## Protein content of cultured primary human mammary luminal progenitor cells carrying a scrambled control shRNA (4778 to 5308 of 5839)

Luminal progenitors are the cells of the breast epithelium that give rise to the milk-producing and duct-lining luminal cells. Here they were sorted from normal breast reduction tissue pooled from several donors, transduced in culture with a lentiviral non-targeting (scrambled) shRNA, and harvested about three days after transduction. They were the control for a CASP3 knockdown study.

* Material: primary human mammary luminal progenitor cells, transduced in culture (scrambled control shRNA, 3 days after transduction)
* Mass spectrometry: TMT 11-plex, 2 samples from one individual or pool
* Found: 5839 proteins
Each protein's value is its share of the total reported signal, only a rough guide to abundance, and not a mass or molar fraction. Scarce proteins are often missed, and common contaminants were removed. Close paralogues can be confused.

* RBSN [Q9H1K0]	12 ppm
* C2orf69 [Q8N8R5]	11 ppm
* MFGE8 [Q08431]	11 ppm
* FBXO11 [Q86XK2]	11 ppm
* PFKFB2 [O60825]	11 ppm
* DDRGK1 [Q96HY6]	11 ppm
* MAPRE3 [Q9UPY8]	11 ppm
* PIK3C2A [O00443]	11 ppm
* DPP8 [Q6V1X1]	11 ppm
* RASA3 [Q14644]	11 ppm
* UBP1 [Q9NZI7]	11 ppm
* PICK1 [Q9NRD5]	11 ppm
* STK38L [Q9Y2H1]	11 ppm
* MEAF6 [Q9HAF1]	11 ppm
* NUBPL [Q8TB37]	11 ppm
* NCS1 [P62166]	11 ppm
* NKIRAS1 [Q9NYS0]	11 ppm
* EXOSC3 [Q9NQT5]	11 ppm
* WWP2 [O00308]	11 ppm
* MAPKAPK5 [Q8IW41]	11 ppm
* CD81 [P60033]	11 ppm
* OTULIN [Q96BN8]	11 ppm
* CLN5 [O75503]	11 ppm
* MAP1LC3B [Q9GZQ8]	11 ppm
* LENG8 [Q96PV6]	11 ppm
* RMND5A [Q9H871]	11 ppm
* RPUSD3 [Q6P087]	11 ppm
* VWA8 [A3KMH1]	11 ppm
* RWDD1 [Q9H446]	11 ppm
* USP22 [Q9UPT9]	11 ppm
* SMAP1 [Q8IYB5]	11 ppm
* PDCD2L [Q9BRP1]	11 ppm
* MITD1 [Q8WV92]	11 ppm
* CYB5R4 [Q7L1T6]	11 ppm
* PIP4P1 [Q86T03]	11 ppm
* TRIM38 [O00635]	11 ppm
* NUDT4 [Q9NZJ9]	11 ppm
* CHD3 [Q12873]	11 ppm
* TXNL4B [Q9NX01]	11 ppm
* LAMTOR3 [Q9UHA4]	11 ppm
* POP4 [O95707]	11 ppm
* CTDSPL2 [Q05D32]	11 ppm
* SCOC [Q9UIL1]	11 ppm
* FRMD5 [Q7Z6J6]	11 ppm
* EMC3 [Q9P0I2]	11 ppm
* MRPL34 [Q9BQ48]	11 ppm
* GORAB [Q5T7V8]	11 ppm
* BORCS7 [Q96B45]	11 ppm
* PRMT3 [O60678]	11 ppm
* SNX17 [Q15036]	11 ppm
* TRAPPC11 [Q7Z392]	11 ppm
* INTS7 [Q9NVH2]	11 ppm
* GNB1L [Q9BYB4]	11 ppm
* ARL14EP [Q8N8R7]	11 ppm
* SYNGR2 [O43760]	11 ppm
* SCAMP2 [O15127]	11 ppm
* PHC3 [Q8NDX5]	11 ppm
* MCAT [Q8IVS2]	11 ppm
* FAM76A [Q8TAV0]	11 ppm
* CDC26 [Q8NHZ8]	11 ppm
* CNPY4 [Q8N129]	11 ppm
* GLIPR2 [Q9H4G4]	11 ppm
* LYRM2 [Q9NU23]	11 ppm
* ARID2 [Q68CP9]	11 ppm
* GDPD1 [Q8N9F7]	11 ppm
* LIMD2 [Q9BT23]	11 ppm
* MRPS21 [P82921]	11 ppm
* SBF1 [O95248]	11 ppm
* NBR1 [Q14596]	11 ppm
* VAMP7 [P51809]	11 ppm
* NAA40 [Q86UY6]	11 ppm
* CA13 [Q8N1Q1]	11 ppm
* RNF7 [Q9UBF6]	11 ppm
* POLG [P54098]	11 ppm
* PLEKHB2 [Q96CS7]	11 ppm
* SNX8 [Q9Y5X2]	11 ppm
* IFT20 [Q8IY31]	11 ppm
* MINPP1 [Q9UNW1]	11 ppm
* AUH [Q13825]	11 ppm
* TOMM5 [Q8N4H5]	11 ppm
* COQ8A [Q8NI60]	11 ppm
* NFRKB [Q6P4R8]	11 ppm
* PIK3R1 [P27986]	11 ppm
* UQCC1 [Q9NVA1]	11 ppm
* GLIPR1 [P48060]	11 ppm
* PBX3 [P40426]	11 ppm
* PDZD11 [Q5EBL8]	11 ppm
* ARRB2 [P32121]	11 ppm
* ROBO1 [Q9Y6N7]	11 ppm
* RGS19 [P49795]	11 ppm
* RND3 [P61587]	11 ppm
* TP53RK [Q96S44]	11 ppm
* MTO1 [Q9Y2Z2]	11 ppm
* FHIT [P49789]	11 ppm
* MEN1 [O00255]	11 ppm
* BACH1 [O14867]	11 ppm
* TNPO3 [Q9Y5L0]	11 ppm
* C1orf52 [Q8N6N3]	11 ppm
* TDP2 [O95551]	11 ppm
* RCOR3 [Q9P2K3]	10 ppm
* RAB4B [P61018]	10 ppm
* ZNF687 [Q8N1G0]	10 ppm
* CIAO2A [Q9H5X1]	10 ppm
* ARHGEF40 [Q8TER5]	10 ppm
* GTF2H5 [Q6ZYL4]	10 ppm
* HDAC3 [O15379]	10 ppm
* ALG13 [Q9NP73]	10 ppm
* USP25 [Q9UHP3]	10 ppm
* HABP4 [Q5JVS0]	10 ppm
* SCIN [Q9Y6U3]	10 ppm
* CTNNA2 [P26232]	10 ppm
* NARS2 [Q96I59]	10 ppm
* SGF29 [Q96ES7]	10 ppm
* CXADR [P78310]	10 ppm
* DLG2 [Q15700]	10 ppm
* NTAN1 [Q96AB6]	10 ppm
* FNTA [P49354]	10 ppm
* ZFP36L2 [P47974]	10 ppm
* TSC22D1 [Q15714]	10 ppm
* IBA57 [Q5T440]	10 ppm
* CTCFL [Q8NI51]	10 ppm
* BCL2L13 [Q9BXK5]	10 ppm
* ASCC1 [Q8N9N2]	10 ppm
* GUF1 [Q8N442]	10 ppm
* ZMIZ1 [Q9ULJ6]	10 ppm
* PRR3 [P79522]	10 ppm
* BLOC1S4 [Q9NUP1]	10 ppm
* PHYH [O14832]	10 ppm
* CXXC5 [Q7LFL8]	10 ppm
* KIAA0319L [Q8IZA0]	10 ppm
* ARHGAP32 [A7KAX9]	10 ppm
* BORCS5 [Q969J3]	10 ppm
* PIR [O00625]	10 ppm
* MAGT1 [Q9H0U3]	10 ppm
* YEATS4 [O95619]	10 ppm
* TSC22D3 [Q99576]	10 ppm
* ARL15 [Q9NXU5]	10 ppm
* MRM1 [Q6IN84]	10 ppm
* SRF [P11831]	10 ppm
* CANT1 [Q8WVQ1]	10 ppm
* LARP6 [Q9BRS8]	10 ppm
* MECOM [Q03112]	10 ppm
* GAS6 [Q14393]	10 ppm
* ATN1 [P54259]	10 ppm
* NPEPL1 [Q8NDH3]	10 ppm
* TRABD [Q9H4I3]	10 ppm
* KLHL7 [Q8IXQ5]	10 ppm
* BICD1 [Q96G01]	10 ppm
* ISCU [Q9H1K1]	10 ppm
* CNOT7 [Q9UIV1]	10 ppm
* IMP4 [Q96G21]	10 ppm
* PHF14 [O94880]	10 ppm
* TMEM192 [Q8IY95]	10 ppm
* RALGPS2 [Q86X27]	10 ppm
* HAUS7 [Q99871]	9.9 ppm
* C3orf38 [Q5JPI3]	9.9 ppm
* APOE [P02649]	9.9 ppm
* TNC [P24821]	9.9 ppm
* TDRD7 [Q8NHU6]	9.9 ppm
* CEP135 [Q66GS9]	9.9 ppm
* PREPL [Q4J6C6]	9.8 ppm
* CCDC71L [Q8N9Z2]	9.8 ppm
* SACS [Q9NZJ4]	9.8 ppm
* TTF2 [Q9UNY4]	9.8 ppm
* SEC11A [P67812]	9.8 ppm
* CYB5A [P00167]	9.8 ppm
* ATF6B [Q99941]	9.8 ppm
* PUM2 [Q8TB72]	9.7 ppm
* ZFAND2B [Q8WV99]	9.7 ppm
* KCTD14 [Q9BQ13]	9.7 ppm
* VPS52 [Q8N1B4]	9.7 ppm
* CASC3 [O15234]	9.7 ppm
* HIP1 [O00291]	9.7 ppm
* CAMK1D [Q8IU85]	9.7 ppm
* N4BP1 [O75113]	9.7 ppm
* ATF1 [P18846]	9.7 ppm
* ECHDC3 [Q96DC8]	9.7 ppm
* EPHB2 [P29323]	9.6 ppm
* ECM1 [Q16610]	9.6 ppm
* COL12A1 [Q99715]	9.6 ppm
* UXS1 [Q8NBZ7]	9.6 ppm
* KANK4 [Q5T7N3]	9.6 ppm
* TPRKB [Q9Y3C4]	9.5 ppm
* CDC34 [P49427]	9.5 ppm
* TNPO2 [O14787]	9.5 ppm
* RAP2C [Q9Y3L5]	9.5 ppm
* E2F4 [Q16254]	9.5 ppm
* SGTB [Q96EQ0]	9.5 ppm
* DMAC2 [Q9NW81]	9.5 ppm
* TAF4 [O00268]	9.5 ppm
* VAMP2 [P63027]	9.5 ppm
* GOLM2 [Q6P4E1]	9.4 ppm
* SLC12A2 [P55011]	9.4 ppm
* MMTAG2 [Q9BU76]	9.4 ppm
* NDUFB1 [O75438]	9.4 ppm
* RIT1 [Q92963]	9.4 ppm
* PMF1 [Q6P1K2]	9.4 ppm
* RUFY3 [Q7L099]	9.4 ppm
* MED21 [Q13503]	9.4 ppm
* SIRT1 [Q96EB6]	9.4 ppm
* CFAP36 [Q96G28]	9.4 ppm
* UVRAG [Q9P2Y5]	9.4 ppm
* MTFP1 [Q9UDX5]	9.4 ppm
* ECD [O95905]	9.4 ppm
* LOXL4 [Q96JB6]	9.3 ppm
* BLOC1S3 [Q6QNY0]	9.3 ppm
* ZNF593 [O00488]	9.3 ppm
* SCPEP1 [Q9HB40]	9.2 ppm
* TCEAL1 [Q15170]	9.2 ppm
* FXN [Q16595]	9.2 ppm
* ACBD7 [Q8N6N7]	9.2 ppm
* ISCA1 [Q9BUE6]	9.1 ppm
* DDX31 [Q9H8H2]	9.1 ppm
* MGA [Q8IWI9]	9.1 ppm
* ERRFI1 [Q9UJM3]	9.1 ppm
* NSMCE3 [Q96MG7]	9.1 ppm
* ALG9 [Q9H6U8]	9 ppm
* EPM2AIP1 [Q7L775]	9 ppm
* BCL7A [Q4VC05]	9 ppm
* LENG1 [Q96BZ8]	9 ppm
* REPS2 [Q8NFH8]	9 ppm
* CYTH2 [Q99418]	9 ppm
* ME3 [Q16798]	9 ppm
* POTEJ [P0CG39]	8.9 ppm
* ENOSF1 [Q7L5Y1]	8.9 ppm
* LTN1 [O94822]	8.9 ppm
* SMCR8 [Q8TEV9]	8.9 ppm
* POLR2I [P36954]	8.9 ppm
* GTPBP2 [Q9BX10]	8.9 ppm
* YIPF4 [Q9BSR8]	8.9 ppm
* RBIS [Q8N0T1]	8.8 ppm
* GCOM2 [Q9BZD3]	8.8 ppm
* METTL2B [Q6P1Q9]	8.8 ppm
* ERCC2 [P18074]	8.8 ppm
* LZTS2 [Q9BRK4]	8.8 ppm
* POM121C [A8CG34]	8.8 ppm
* PPP2R5C [Q13362]	8.8 ppm
* HPGD [P15428]	8.8 ppm
* GOSR2 [O14653]	8.8 ppm
* SMARCA2 [P51531]	8.8 ppm
* RHOF [Q9HBH0]	8.8 ppm
* FAM120B [Q96EK7]	8.8 ppm
* ZNF579 [Q8NAF0]	8.7 ppm
* KIAA1191 [Q96A73]	8.7 ppm
* ATF2 [P15336]	8.7 ppm
* RFK [Q969G6]	8.7 ppm
* AS3MT [Q9HBK9]	8.7 ppm
* Mgu [P10746]	8.7 ppm
* NGDN [Q8NEJ9]	8.7 ppm
* AURKB [Q96GD4]	8.7 ppm
* SMAP2 [Q8WU79]	8.6 ppm
* PRKRIP1 [Q9H875]	8.6 ppm
* GNPAT [O15228]	8.6 ppm
* CRADD [P78560]	8.6 ppm
* CSNK1G3 [Q9Y6M4]	8.6 ppm
* POGK [Q9P215]	8.6 ppm
* NDUFB11 [Q9NX14]	8.6 ppm
* EMC4 [Q5J8M3]	8.6 ppm
* PAXBP1 [Q9Y5B6]	8.6 ppm
* RMI2 [Q96E14]	8.6 ppm
* CSNK1E [P49674]	8.6 ppm
* SRCAP [Q6ZRS2]	8.5 ppm
* CLTCL1 [P53675]	8.5 ppm
* BST2 [Q10589]	8.5 ppm
* MAP2K6 [P52564]	8.4 ppm
* GPT2 [Q8TD30]	8.4 ppm
* ATXN1L [P0C7T5]	8.4 ppm
* IRF3 [Q14653]	8.4 ppm
* DTNA [Q9Y4J8]	8.4 ppm
* ELAVL2 [Q12926]	8.4 ppm
* POFUT2 [Q9Y2G5]	8.4 ppm
* RAB25 [P57735]	8.4 ppm
* TIPIN [Q9BVW5]	8.3 ppm
* STX17 [P56962]	8.3 ppm
* RFX5 [P48382]	8.3 ppm
* GPALPP1 [Q8IXQ4]	8.3 ppm
* MDP1 [Q86V88]	8.3 ppm
* NACC2 [Q96BF6]	8.3 ppm
* FGFR1OP2 [Q9NVK5]	8.3 ppm
* MLLT1 [Q03111]	8.3 ppm
* MTERF4 [Q7Z6M4]	8.3 ppm
* MIA [Q16674]	8.3 ppm
* C19orf47 [Q8N9M1]	8.3 ppm
* LYSMD2 [Q8IV50]	8.2 ppm
* COL8A1 [P27658]	8.2 ppm
* FGFR4 [P22455]	8.2 ppm
* SHB [Q15464]	8.2 ppm
* SERPINB2 [P05120]	8.2 ppm
* NFIB [O00712]	8.2 ppm
* INTS4 [Q96HW7]	8.2 ppm
* GINS2 [Q9Y248]	8.2 ppm
* MMP11 [P24347]	8.2 ppm
* RBBP8 [Q99708]	8.2 ppm
* TLK1 [Q9UKI8]	8.2 ppm
* VPS72 [Q15906]	8.1 ppm
* PTK2B [Q14289]	8.1 ppm
* INTS3 [Q68E01]	8.1 ppm
* PLEKHA2 [Q9HB19]	8.1 ppm
* LEO1 [Q8WVC0]	8.1 ppm
* RABIF [P47224]	8.1 ppm
* GALK2 [Q01415]	8.1 ppm
* RHOT1 [Q8IXI2]	8.1 ppm
* MAN1B1 [Q9UKM7]	8 ppm
* FOXC1 [Q12948]	8 ppm
* BUB1 [O43683]	8 ppm
* CHD1L [Q86WJ1]	8 ppm
* ZNF609 [O15014]	8 ppm
* GK [P32189]	8 ppm
* LZTS1 [Q9Y250]	8 ppm
* PRIM1 [P49642]	7.9 ppm
* FER [P16591]	7.9 ppm
* OXSM [Q9NWU1]	7.9 ppm
* EXD2 [Q9NVH0]	7.9 ppm
* HAUS5 [O94927]	7.9 ppm
* SERGEF [Q9UGK8]	7.9 ppm
* TRAPPC13 [A5PLN9]	7.9 ppm
* KDM3A [Q9Y4C1]	7.9 ppm
* RBMS3 [Q6XE24]	7.9 ppm
* BBLN [Q9BUW7]	7.9 ppm
* COL4A1 [P02462]	7.9 ppm
* XPA [P23025]	7.9 ppm
* ZFC3H1 [O60293]	7.8 ppm
* FZD2 [Q14332]	7.8 ppm
* SPATS2 [Q86XZ4]	7.8 ppm
* MARF1 [Q9Y4F3]	7.8 ppm
* RIPOR1 [Q6ZS17]	7.8 ppm
* TFEB [P19484]	7.8 ppm
* SENP1 [Q9P0U3]	7.8 ppm
* DOK1 [Q99704]	7.8 ppm
* PADI2 [Q9Y2J8]	7.8 ppm
* PEX13 [Q92968]	7.8 ppm
* HSP90AA4P [Q58FG1]	7.7 ppm
* TMEM201 [Q5SNT2]	7.7 ppm
* PARP14 [Q460N5]	7.7 ppm
* NDUFAF7 [Q7L592]	7.7 ppm
* ILRUN [Q9H6K1]	7.7 ppm
* PISD [Q9UG56]	7.7 ppm
* CDCA7L [Q96GN5]	7.7 ppm
* GRPEL2 [Q8TAA5]	7.7 ppm
* SIX4 [Q9UIU6]	7.7 ppm
* PPP1R37 [O75864]	7.7 ppm
* CARD16 [Q5EG05]	7.7 ppm
* YIPF6 [Q96EC8]	7.7 ppm
* NOC4L [Q9BVI4]	7.7 ppm
* SRSF8 [Q9BRL6]	7.7 ppm
* CEP350 [Q5VT06]	7.7 ppm
* APBB1 [O00213]	7.6 ppm
* METTL16 [Q86W50]	7.6 ppm
* FBXO22 [Q8NEZ5]	7.6 ppm
* CCZ1B [P86790]	7.6 ppm
* HBEGF [Q99075]	7.6 ppm
* AFF4 [Q9UHB7]	7.6 ppm
* CIZ1 [Q9ULV3]	7.6 ppm
* ZHX3 [Q9H4I2]	7.6 ppm
* DCUN1D5 [Q9BTE7]	7.6 ppm
* GTPBP6 [O43824]	7.6 ppm
* RAB4A [P20338]	7.5 ppm
* CENPU [Q71F23]	7.5 ppm
* TRPS1 [Q9UHF7]	7.5 ppm
* DDX52 [Q9Y2R4]	7.5 ppm
* PLA2G15 [Q8NCC3]	7.5 ppm
* CD163 [Q86VB7]	7.5 ppm
* FRYL [O94915]	7.4 ppm
* SLC27A1 [Q6PCB7]	7.4 ppm
* HOXA5 [P20719]	7.4 ppm
* TMEM120A [Q9BXJ8]	7.4 ppm
* HOMER2 [Q9NSB8]	7.4 ppm
* MGME1 [Q9BQP7]	7.4 ppm
* ACTA1 [P68133]	7.3 ppm
* ERAL1 [O75616]	7.3 ppm
* PRKACB [P22694]	7.3 ppm
* RIOX2 [Q8IUF8]	7.3 ppm
* USF2 [Q15853]	7.3 ppm
* SPRED1 [Q7Z699]	7.3 ppm
* CMSS1 [Q9BQ75]	7.3 ppm
* PLCH1 [Q4KWH8]	7.3 ppm
* SNUPN [O95149]	7.3 ppm
* NAA30 [Q147X3]	7.2 ppm
* DNAL1 [Q4LDG9]	7.2 ppm
* CTNNAL1 [Q9UBT7]	7.2 ppm
* WRAP53 [Q9BUR4]	7.2 ppm
* SHFL [Q9NUL5]	7.2 ppm
* VRK2 [Q86Y07]	7.2 ppm
* ARHGAP45 [Q92619]	7.2 ppm
* AVEN [Q9NQS1]	7.2 ppm
* SPRY4 [Q9C004]	7.1 ppm
* FMNL2 [Q96PY5]	7.1 ppm
* AZI2 [Q9H6S1]	7.1 ppm
* DNAAF5 [Q86Y56]	7.1 ppm
* MST1R [Q04912]	7.1 ppm
* ALAS1 [P13196]	7.1 ppm
* EREG [O14944]	7.1 ppm
* DESI1 [Q6ICB0]	7.1 ppm
* TCIRG1 [Q13488]	7.1 ppm
* NOP9 [Q86U38]	7.1 ppm
* LOX [P28300]	7.1 ppm
* MB21D2 [Q8IYB1]	7 ppm
* EFHD1 [Q9BUP0]	7 ppm
* POSTN [Q15063]	7 ppm
* TUSC1 [Q2TAM9]	7 ppm
* HSPG2 [P98160]	7 ppm
* ACYP2 [P14621]	7 ppm
* NAA80 [Q93015]	7 ppm
* PEG10 [Q86TG7]	7 ppm
* PYGM [P11217]	7 ppm
* PRAG1 [Q86YV5]	7 ppm
* SLC35E1 [Q96K37]	6.9 ppm
* TBC1D22B [Q9NU19]	6.9 ppm
* MARCHF5 [Q9NX47]	6.9 ppm
* CPS1 [P31327]	6.9 ppm
* ANK2 [Q01484]	6.9 ppm
* RTN3 [O95197]	6.9 ppm
* SDCBP2 [Q9H190]	6.9 ppm
* USP28 [Q96RU2]	6.9 ppm
* CLCN3 [P51790]	6.8 ppm
* COL5A1 [P20908]	6.8 ppm
* CTU1 [Q7Z7A3]	6.8 ppm
* RANBP10 [Q6VN20]	6.8 ppm
* HMGN3 [Q15651]	6.8 ppm
* ZNF385A [Q96PM9]	6.8 ppm
* GNAI1 [P63096]	6.8 ppm
* LIMS2 [Q7Z4I7]	6.8 ppm
* NOL9 [Q5SY16]	6.8 ppm
* MCM3AP [O60318]	6.8 ppm
* UBL7 [Q96S82]	6.7 ppm
* NCBP3 [Q53F19]	6.7 ppm
* KIF13A [Q9H1H9]	6.7 ppm
* VPS51 [Q9UID3]	6.7 ppm
* RRAGC [Q9HB90]	6.7 ppm
* POLR2G [P62487]	6.7 ppm
* C2CD2 [Q9Y426]	6.7 ppm
* CHCHD5 [Q9BSY4]	6.7 ppm
* BCOR [Q6W2J9]	6.6 ppm
* UBE2E2 [Q96LR5]	6.6 ppm
* FABP1 [P07148]	6.6 ppm
* ECSIT [Q9BQ95]	6.6 ppm
* TADA3 [O75528]	6.6 ppm
* RPL3L [Q92901]	6.6 ppm
* HJURP [Q8NCD3]	6.6 ppm
* EAPP [Q56P03]	6.6 ppm
* KDM5C [P41229]	6.6 ppm
* RAD18 [Q9NS91]	6.6 ppm
* UBE2T [Q9NPD8]	6.6 ppm
* DNAJB4 [Q9UDY4]	6.5 ppm
* EED [O75530]	6.5 ppm
* TRUB2 [O95900]	6.5 ppm
* SNX33 [Q8WV41]	6.5 ppm
* SCAMP1 [O15126]	6.5 ppm
* VMA12 [Q8N511]	6.5 ppm
* GMNN [O75496]	6.5 ppm
* ABAT [P80404]	6.5 ppm
* CDC42EP2 [O14613]	6.5 ppm
* CBX2 [Q14781]	6.5 ppm
* TYW3 [Q6IPR3]	6.4 ppm
* MYC [P01106]	6.4 ppm
* R3HCC1L [Q7Z5L2]	6.4 ppm
* NGRN [Q9NPE2]	6.4 ppm
* RAB27B [O00194]	6.4 ppm
* LIN54 [Q6MZP7]	6.4 ppm
* MYO19 [Q96H55]	6.4 ppm
* HSP90AB3P [Q58FF7]	6.4 ppm
* COG8 [Q96MW5]	6.4 ppm
* GCAT [O75600]	6.4 ppm
* RETSAT [Q6NUM9]	6.4 ppm
* IFT22 [Q9H7X7]	6.4 ppm
* EI24 [O14681]	6.4 ppm
* XPO4 [Q9C0E2]	6.4 ppm
* NSUN6 [Q8TEA1]	6.4 ppm
* NISCH [Q9Y2I1]	6.4 ppm
* RB1CC1 [Q8TDY2]	6.4 ppm
* RBM15B [Q8NDT2]	6.4 ppm
* CD320 [Q9NPF0]	6.4 ppm
* MICA [Q29983]	6.3 ppm
* HEXIM2 [Q96MH2]	6.3 ppm
* MED30 [Q96HR3]	6.3 ppm
* PHF20L1 [A8MW92]	6.3 ppm
* RNF14 [Q9UBS8]	6.3 ppm
* ELP5 [Q8TE02]	6.3 ppm
* TMEM209 [Q96SK2]	6.3 ppm
* SUV39H1 [O43463]	6.3 ppm
* NSMCE2 [Q96MF7]	6.3 ppm
* NFYA [P23511]	6.3 ppm
* SLC44A1 [Q8WWI5]	6.3 ppm
* KIRREL1 [Q96J84]	6.3 ppm
* ATF6 [P18850]	6.3 ppm
* NDEL1 [Q9GZM8]	6.3 ppm
* TIMP1 [P01033]	6.2 ppm
* ADAM17 [P78536]	6.2 ppm
* PRMT6 [Q96LA8]	6.2 ppm
* KIF18A [Q8NI77]	6.2 ppm
* CFB [P00751]	6.2 ppm
* TTI2 [Q6NXR4]	6.2 ppm
* GPN3 [Q9UHW5]	6.2 ppm
* UPRT [Q96BW1]	6.2 ppm
* CEP128 [Q6ZU80]	6.2 ppm
* TLE5 [Q08117]	6.2 ppm
* UTP25 [Q68CQ4]	6.2 ppm
* COMMD5 [Q9GZQ3]	6.2 ppm
* CCDC174 [Q6PII3]	6.1 ppm
* ACTR8 [Q9H981]	6.1 ppm
* ARID1B [Q8NFD5]	6.1 ppm
* ADGRG1 [Q9Y653]	6.1 ppm
* VPS39 [Q96JC1]	6.1 ppm
* UBE2S [Q16763]	6.1 ppm
* POLR1F [Q3B726]	6.1 ppm
* GPSM2 [P81274]	6.1 ppm
* HSPA1L [P34931]	6.1 ppm
* SGSM3 [Q96HU1]	6.1 ppm
* ADAM15 [Q13444]	6.1 ppm
* SULT2B1 [O00204]	6.1 ppm
* YIPF5 [Q969M3]	6 ppm
* PARP10 [Q53GL7]	6 ppm
* TGFBR2 [P37173]	6 ppm
* FOXP1 [Q9H334]	6 ppm
* MTG2 [Q9H4K7]	6 ppm
* AMPD3 [Q01432]	6 ppm
* RAMAC [Q9BTL3]	6 ppm
* MAFG [O15525]	6 ppm
* PRPF39 [Q86UA1]	6 ppm
* PPP1CC [P36873]	6 ppm
* NKAP [Q8N5F7]	5.9 ppm
* MFN1 [Q8IWA4]	5.9 ppm
* LCOR [Q96JN0]	5.9 ppm
* RANGRF [Q9HD47]	5.9 ppm
* MGAT2 [Q10469]	5.9 ppm
* TRAPPC12 [Q8WVT3]	5.9 ppm
* DCBLD2 [Q96PD2]	5.9 ppm
* NOMO1 [Q15155]	5.9 ppm
* FAM111B [Q6SJ93]	5.9 ppm
* ZBTB1 [Q9Y2K1]	5.8 ppm
* MRPL51 [Q4U2R6]	5.8 ppm